S10A1 – Protein S100, Salmo salar [B5X9X0]

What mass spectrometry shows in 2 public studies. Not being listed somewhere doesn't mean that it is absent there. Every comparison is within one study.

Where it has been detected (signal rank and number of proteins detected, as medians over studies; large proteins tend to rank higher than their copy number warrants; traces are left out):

• skin mucus: #300 of 860 (1 study)
• pituitary gland: #1400 of 9400 (1 study)
• telencephalon: #1600 of 9700 (1 study)
• cerebellum: #2700 of 9300 (1 study)
• medulla oblongata: #3900 of 9100 (1 study)
• optic tectum: #4300 of 9400 (1 study)